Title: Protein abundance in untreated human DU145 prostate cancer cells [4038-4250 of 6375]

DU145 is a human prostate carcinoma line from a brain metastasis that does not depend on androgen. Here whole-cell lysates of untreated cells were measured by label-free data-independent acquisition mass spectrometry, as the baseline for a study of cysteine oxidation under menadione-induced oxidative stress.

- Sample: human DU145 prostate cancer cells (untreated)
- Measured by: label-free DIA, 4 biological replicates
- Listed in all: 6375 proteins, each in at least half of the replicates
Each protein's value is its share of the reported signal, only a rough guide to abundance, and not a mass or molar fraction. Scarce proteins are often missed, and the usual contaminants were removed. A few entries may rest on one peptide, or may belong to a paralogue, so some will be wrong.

- Developmentally-regulated GTP-binding protein 2 (DRG2) [P55039]	19 ppm
- FYVE and coiled-coil domain-containing protein 1 (FYCO1) [Q9BQS8]	19 ppm
- Unconventional myosin-Id (MYO1D) [O94832]	19 ppm
- Ubiquitin domain-containing protein UBFD1 (UBFD1) [O14562]	19 ppm
- HEAT repeat-containing protein 6 (HEATR6) [Q6AI08]	19 ppm
- Protein FAM83D (FAM83D) [Q9H4H8]	19 ppm
- WD repeat-containing protein 11 (WDR11) [Q9BZH6]	19 ppm
- E3 ubiquitin-protein ligase LRSAM1 (LRSAM1) [Q6UWE0]	19 ppm
- Melanoma inhibitory activity protein 2 (MIA2) [Q96PC5]	19 ppm
- WD repeat-containing protein 82 (WDR82) [Q6UXN9]	19 ppm
- Elongator complex protein 6 (ELP6) [Q0PNE2]	19 ppm
- Small ribosomal subunit protein mS25 (MRPS25) [P82663]	19 ppm
- Carnitine O-palmitoyltransferase 1, liver isoform (CPT1A) [P50416]	19 ppm
- Syntaxin-10 (STX10) [O60499]	19 ppm
- Kinesin-like protein KIF21A (KIF21A) [Q7Z4S6]	19 ppm
- Glycosaminoglycan xylosylkinase (FAM20B) [O75063]	19 ppm
- Protein C-ets-1 (ETS1) [P14921]	19 ppm
- UAP56-interacting factor (FYTTD1) [Q96QD9]	19 ppm
- Protein tyrosine phosphatase type IVA 2 (PTP4A2) [Q12974]	19 ppm
- Small subunit processome component 20 homolog (UTP20) [O75691]	19 ppm
- Ribosomal protein uL24-like (RPL26L1) [Q9UNX3]	19 ppm
- Tudor domain-containing protein 7 (TDRD7) [Q8NHU6]	19 ppm
- 5'-AMP-activated protein kinase subunit gamma-2 (PRKAG2) [Q9UGJ0]	19 ppm
- Isochorismatase domain-containing protein 2 (ISOC2) [Q96AB3]	19 ppm
- WD repeat-containing protein 48 (WDR48) [Q8TAF3]	19 ppm
- Alpha-galactosidase A (GLA) [P06280]	19 ppm
- YTH domain-containing family protein 1 (YTHDF1) [Q9BYJ9]	19 ppm
- Kinetochore-associated protein DSN1 homolog (DSN1) [Q9H410]	19 ppm
- Protein O-linked-mannose beta-1,2-N-acetylglucosaminyltransferase 1 (POMGNT1) [Q8WZA1]	19 ppm
- Non-structural maintenance of chromosomes element 4 homolog A (NSMCE4A) [Q9NXX6]	19 ppm
- 5'-nucleotidase domain-containing protein 2 (NT5DC2) [Q9H857]	19 ppm
- WASH complex subunit 2A (WASHC2A) [Q641Q2]	19 ppm
- Sulfite oxidase, mitochondrial (SUOX) [P51687]	19 ppm
- Cytoskeleton-associated protein 2 (CKAP2) [Q8WWK9]	19 ppm
- Uridine diphosphate glucose pyrophosphatase NUDT14 (NUDT14) [O95848]	19 ppm
- Lymphocyte function-associated antigen 3 (CD58) [P19256]	19 ppm
- Receptor tyrosine-protein kinase erbB-2 (ERBB2) [P04626]	19 ppm
- Beclin-1 (BECN1) [Q14457]	19 ppm
- Mitochondrial genome maintenance exonuclease 1 (MGME1) [Q9BQP7]	19 ppm
- Neurochondrin (NCDN) [Q9UBB6]	18 ppm
- Mediator of RNA polymerase II transcription subunit 23 (MED23) [Q9ULK4]	18 ppm
- Signal transducing adapter molecule 2 (STAM2) [O75886]	18 ppm
- rRNA methyltransferase 2, mitochondrial (MRM2) [Q9UI43]	18 ppm
- Histone acetyltransferase type B catalytic subunit (HAT1) [O14929]	18 ppm
- Charged multivesicular body protein 5 (CHMP5) [Q9NZZ3]	18 ppm
- Receptor expression-enhancing protein 4 (REEP4) [Q9H6H4]	18 ppm
- Histone deacetylase 3 (HDAC3) [O15379]	18 ppm
- Protein arginine N-methyltransferase 7 (PRMT7) [Q9NVM4]	18 ppm
- Plasminogen receptor (KT) (PLGRKT) [Q9HBL7]	18 ppm
- Myotubularin-related protein 9 (MTMR9) [Q96QG7]	18 ppm
- Palmitoyltransferase ZDHHC13 (ZDHHC13) [Q8IUH4]	18 ppm
- Dual specificity mitogen-activated protein kinase kinase 3 (MAP2K3) [P46734]	18 ppm
- Asparaginyl-tRNA synthetase (NARS2) [Q96I59]	18 ppm
- Beta-adrenergic receptor kinase 1 (GRK2) [P25098]	18 ppm
- Large ribosomal subunit protein bL20m (MRPL20) [Q9BYC9]	18 ppm
- Protein Njmu-R1 (C17orf75) [Q9HAS0]	18 ppm
- Cohesin subunit SA-1 (STAG1) [Q8WVM7]	18 ppm
- Acidic fibroblast growth factor intracellular-binding protein (FIBP) [O43427]	18 ppm
- Anoctamin-10 (ANO10) [Q9NW15]	18 ppm
- Poly [ADP-ribose] polymerase 2 (PARP2) [Q9UGN5]	18 ppm
- UBX domain-containing protein 6 (UBXN6) [Q9BZV1]	18 ppm
- Vesicle transport protein SFT2B (SFT2D2) [O95562]	18 ppm
- Metaxin-1 (MTX1) [Q13505]	18 ppm
- Guanine nucleotide-binding protein subunit alpha-13 (GNA13) [Q14344]	18 ppm
- Cytosolic iron-sulfur assembly component 2A (CIAO2A) [Q9H5X1]	18 ppm
- RUN and FYVE domain-containing protein 2 (RUFY2) [Q8WXA3]	18 ppm
- Glycosyltransferase 8 domain-containing protein 1 (GLT8D1) [Q68CQ7]	18 ppm
- Spliceosome-associated protein CWC27 homolog (CWC27) [Q6UX04]	18 ppm
- Glycogenin-1 (GYG1) [P46976]	18 ppm
- tRNA (cytidine(32)/guanosine(34)-2'-O)-methyltransferase (FTSJ1) [Q9UET6]	18 ppm
- Transmembrane protein 14C (TMEM14C) [Q9P0S9]	18 ppm
- Large ribosomal subunit protein mL48 (MRPL48) [Q96GC5]	18 ppm
- Transcriptional enhancer factor TEF-1 (TEAD1) [P28347]	18 ppm
- Transcription intermediary factor 1-alpha (TRIM24) [O15164]	18 ppm
- Nuclear distribution protein nudE-like 1 (NDEL1) [Q9GZM8]	18 ppm
- Oncostatin-M-specific receptor subunit beta (OSMR) [Q99650]	18 ppm
- High mobility group nucleosome-binding domain-containing protein 4 (HMGN4) [O00479]	18 ppm
- Ubiquitin carboxyl-terminal hydrolase 16 (USP16) [Q9Y5T5]	18 ppm
- CD276 antigen (CD276) [Q5ZPR3]	18 ppm
- Transmembrane protein 209 (TMEM209) [Q96SK2]	18 ppm
- Leucine carboxyl methyltransferase 1 (LCMT1) [Q9UIC8]	18 ppm
- UDP-galactose translocator (SLC35A2) [P78381]	18 ppm
- GPN-loop GTPase 3 (GPN3) [Q9UHW5]	18 ppm
- Haloacid dehalogenase-like hydrolase domain-containing protein 3 (HDHD3) [Q9BSH5]	18 ppm
- E3 ubiquitin-protein ligase SMURF2 (SMURF2) [Q9HAU4]	18 ppm
- Neurofibromin (NF1) [P21359]	18 ppm
- Interferon-induced transmembrane protein 3 (IFITM3) [Q01628]	18 ppm
- Chronophin (PDXP) [Q96GD0]	18 ppm
- THO complex subunit 5 (THOC5) [Q13769]	18 ppm
- OTU domain-containing protein 4 (OTUD4) [Q01804]	18 ppm
- Low-density lipoprotein receptor-related protein 10 (LRP10) [Q7Z4F1]	18 ppm
- F-box only protein 9 (FBXO9) [Q9UK97]	18 ppm
- Ubiquitin carboxyl-terminal hydrolase 24 (USP24) [Q9UPU5]	18 ppm
- Probable ATP-dependent RNA helicase DDX10 (DDX10) [Q13206]	18 ppm
- Ubiquitin-like modifier-activating enzyme ATG7 (ATG7) [O95352]	18 ppm
- Phosphatidylcholine transfer protein (PCTP) [Q9UKL6]	18 ppm
- Serine/threonine-protein kinase Chk1 (CHEK1) [O14757]	18 ppm
- Protein XRP2 (RP2) [O75695]	18 ppm
- Zinc finger protein RFP (TRIM27) [P14373]	18 ppm
- Zinc finger MYM-type protein 4 (ZMYM4) [Q5VZL5]	18 ppm
- Zinc finger CCHC-type and RNA-binding motif-containing protein 1 (ZCRB1) [Q8TBF4]	18 ppm
- Acyl-coenzyme A thioesterase THEM4 (THEM4) [Q5T1C6]	18 ppm
- GTPase NRas (NRAS) [P01111]	18 ppm
- Sororin (CDCA5) [Q96FF9]	18 ppm
- Sperm-associated antigen 1 (SPAG1) [Q07617]	18 ppm
- Serine/threonine-protein kinase TAO2 (TAOK2) [Q9UL54]	18 ppm
- NGFI-A-binding protein 2 (NAB2) [Q15742]	18 ppm
- Protein EFR3 homolog A (EFR3A) [Q14156]	18 ppm
- Liprin-beta-1 (PPFIBP1) [Q86W92]	18 ppm
- Target of Myb1 membrane trafficking protein (TOM1) [O60784]	18 ppm
- Sodium bicarbonate cotransporter 3 (SLC4A7) [Q9Y6M7]	18 ppm
- RNA exonuclease 4 (REXO4) [Q9GZR2]	18 ppm
- LLGL scribble cell polarity complex component 2 (LLGL2) [Q6P1M3]	18 ppm
- HLA class I histocompatibility antigen, B alpha chain (HLA-B) [P01889]	18 ppm
- Dedicator of cytokinesis protein 1 (DOCK1) [Q14185]	18 ppm
- Vang-like protein 1 (VANGL1) [Q8TAA9]	18 ppm
- E3 ubiquitin-protein ligase RNF25 (RNF25) [Q96BH1]	18 ppm
- Tyrosine-protein phosphatase non-receptor type 6 (PTPN6) [P29350]	18 ppm
- Mediator of RNA polymerase II transcription subunit 24 (MED24) [O75448]	18 ppm
- Beta-arrestin-2 (ARRB2) [P32121]	18 ppm
- Caldesmon (CALD1) [Q05682]	18 ppm
- Kunitz-type protease inhibitor 1 (SPINT1) [O43278]	18 ppm
- Ras-related protein Rab-6B (RAB6B) [Q9NRW1]	18 ppm
- Xaa-Pro aminopeptidase 3 (XPNPEP3) [Q9NQH7]	18 ppm
- Elongator complex protein 5 (ELP5) [Q8TE02]	18 ppm
- mRNA decay activator protein ZFP36L1 (ZFP36L1) [Q07352]	18 ppm
- PRKR-interacting protein 1 (PRKRIP1) [Q9H875]	18 ppm
- Alpha-ketoglutarate-dependent dioxygenase alkB homolog 4 (ALKBH4) [Q9NXW9]	18 ppm
- Integrator complex assembly factor WDR73 (WDR73) [Q6P4I2]	18 ppm
- Bromodomain-containing protein 2 (BRD2) [P25440]	18 ppm
- Cyclin-A2 (CCNA2) [P20248]	18 ppm
- ATPase family gene 2 protein homolog B (AFG2B) [Q9BVQ7]	18 ppm
- Prenylated Rab acceptor protein 1 (RABAC1) [Q9UI14]	18 ppm
- Cytochrome b-245 chaperone 1 (CYBC1) [Q9BQA9]	18 ppm
- Mediator of RNA polymerase II transcription subunit 22 (MED22) [Q15528]	18 ppm
- TBC1 domain family member 9B (TBC1D9B) [Q66K14]	17 ppm
- Acyl carrier protein, mitochondrial (NDUFAB1) [O14561]	17 ppm
- Myogenesis-regulating glycosidase (MYORG) [Q6NSJ0]	17 ppm
- Eukaryotic translation initiation factor 4E-binding protein 1 (EIF4EBP1) [Q13541]	17 ppm
- EKC/KEOPS complex subunit GON7 (GON7) [Q9BXV9]	17 ppm
- Triacylglycerol hydrolase DDHD2 (DDHD2) [O94830]	17 ppm
- Perilipin-2 (PLIN2) [Q99541]	17 ppm
- Histone H1.4 (H1-4) [P10412]	17 ppm
- ATP synthase mitochondrial F1 complex assembly factor 2 (ATPAF2) [Q8N5M1]	17 ppm
- Histone-lysine N-methyltransferase SETD1A (SETD1A) [O15047]	17 ppm
- Calcium-binding and coiled-coil domain-containing protein 1 (CALCOCO1) [Q9P1Z2]	17 ppm
- Lysine-specific demethylase 3B (KDM3B) [Q7LBC6]	17 ppm
- Transcription termination factor 2 (TTF2) [Q9UNY4]	17 ppm
- Nucleolar pre-ribosomal-associated protein 1 (URB1) [O60287]	17 ppm
- Adhesion G-protein coupled receptor G2 (ADGRG2) [Q8IZP9]	17 ppm
- Coiled-coil domain-containing protein 85C (CCDC85C) [A6NKD9]	17 ppm
- TRPM8 channel-associated factor 1 (TCAF1) [Q9Y4C2]	17 ppm
- Thrombospondin-1 (THBS1) [P07996]	17 ppm
- Nuclear transcription factor Y subunit beta (NFYB) [P25208]	17 ppm
- Transmembrane 4 L6 family member 1 (TM4SF1) [P30408]	17 ppm
- Protein LIAT1 (LIAT1) [Q6ZQX7]	17 ppm
- RNA polymerase II subunit A C-terminal domain phosphatase (CTDP1) [Q9Y5B0]	17 ppm
- Protein prenyltransferase alpha subunit repeat-containing protein 1 (PTAR1) [Q7Z6K3]	17 ppm
- Neuronal calcium sensor 1 (NCS1) [P62166]	17 ppm
- Protein FAM91A1 (FAM91A1) [Q658Y4]	17 ppm
- Putative nascent polypeptide-associated complex subunit alpha-like protein (NACA4P) [Q9BZK3]	17 ppm
- Diacylglycerol kinase alpha (DGKA) [P23743]	17 ppm
- Ribosome production factor 1 (RPF1) [Q9H9Y2]	17 ppm
- Pseudouridylate synthase TRUB2, mitochondrial (TRUB2) [O95900]	17 ppm
- Transcription initiation factor TFIID subunit 12 (TAF12) [Q16514]	17 ppm
- Wings apart-like protein homolog (WAPL) [Q7Z5K2]	17 ppm
- Ribonuclease P protein subunit p40 (RPP40) [O75818]	17 ppm
- BLOC-2 complex member HPS6 (HPS6) [Q86YV9]	17 ppm
- Ethanolamine kinase 1 (ETNK1) [Q9HBU6]	17 ppm
- Retrotransposon-derived protein PEG10 (PEG10) [Q86TG7]	17 ppm
- Ras-specific guanine nucleotide-releasing factor RalGPS2 (RALGPS2) [Q86X27]	17 ppm
- Serine/threonine-protein kinase VRK2 (VRK2) [Q86Y07]	17 ppm
- DNA polymerase epsilon subunit 3 (POLE3) [Q9NRF9]	17 ppm
- Thioredoxin reductase 2, mitochondrial (TXNRD2) [Q9NNW7]	17 ppm
- GTP-binding protein 1 (GTPBP1) [O00178]	17 ppm
- Importin-8 (IPO8) [O15397]	17 ppm
- Ephrin type-B receptor 4 (EPHB4) [P54760]	17 ppm
- Ketosamine-3-kinase (FN3KRP) [Q9HA64]	17 ppm
- Telomerase Cajal body protein 1 (WRAP53) [Q9BUR4]	17 ppm
- Mediator of RNA polymerase II transcription subunit 8 (MED8) [Q96G25]	17 ppm
- DNA primase large subunit (PRIM2) [P49643]	17 ppm
- Protein salvador homolog 1 (SAV1) [Q9H4B6]	17 ppm
- Protein ENL (MLLT1) [Q03111]	17 ppm
- TGF-beta-activated kinase 1 and MAP3K7-binding protein 1 (TAB1) [Q15750]	17 ppm
- CTTNBP2 N-terminal-like protein (CTTNBP2NL) [Q9P2B4]	17 ppm
- Pleckstrin-2 (PLEK2) [Q9NYT0]	17 ppm
- Rab proteins geranylgeranyltransferase component A 1 (CHM) [P24386]	17 ppm
- Integral membrane protein 2C (ITM2C) [Q9NQX7]	17 ppm
- Germinal-center associated nuclear protein (MCM3AP) [O60318]	17 ppm
- Exosome complex component RRP40 (EXOSC3) [Q9NQT5]	17 ppm
- NF-X1-type zinc finger protein NFXL1 (NFXL1) [Q6ZNB6]	17 ppm
- Pericentrin (PCNT) [O95613]	17 ppm
- Proline-rich protein 11 (PRR11) [Q96HE9]	17 ppm
- ATP synthase mitochondrial F1 complex assembly factor 1 (ATPAF1) [Q5TC12]	17 ppm
- MAP7 domain-containing protein 3 (MAP7D3) [Q8IWC1]	17 ppm
- E3 ubiquitin-protein ligase ARIH2 (ARIH2) [O95376]	17 ppm
- MICOS complex subunit MIC27 (APOOL) [Q6UXV4]	17 ppm
- Protein C-mannosyl-transferase DPY19L1 (DPY19L1) [Q2PZI1]	17 ppm
- Protein Smaug homolog 2 (SAMD4B) [Q5PRF9]	17 ppm
- Sodium-dependent multivitamin transporter (SLC5A6) [Q9Y289]	17 ppm
- Mitochondrial import inner membrane translocase subunit Tim29 (TIMM29) [Q9BSF4]	17 ppm
- Aurora kinase B (AURKB) [Q96GD4]	17 ppm
- Vacuolar protein sorting-associated protein 72 homolog (VPS72) [Q15906]	17 ppm
- WW domain-containing adapter protein with coiled-coil (WAC) [Q9BTA9]	17 ppm
- Branched-chain alpha-ketoacid dehydrogenase kinase (BCKDK) [O14874]	17 ppm
- Crooked neck-like protein 1 (CRNKL1) [Q9BZJ0]	17 ppm
- Tripartite motif-containing protein 59 (TRIM59) [Q8IWR1]	17 ppm
- RNA polymerase II subunit A C-terminal domain phosphatase SSU72 (SSU72) [Q9NP77]	17 ppm
- rRNA N(6)-adenosine-methyltransferase ZCCHC4 (ZCCHC4) [Q9H5U6]	17 ppm
- Protein OS-9 (OS9) [Q13438]	17 ppm
- Zinc finger matrin-type protein 2 (ZMAT2) [Q96NC0]	17 ppm
- Inhibitor of nuclear factor kappa-B kinase subunit alpha (CHUK) [O15111]	17 ppm
- RNA polymerase II-associated protein 1 (RPAP1) [Q9BWH6]	17 ppm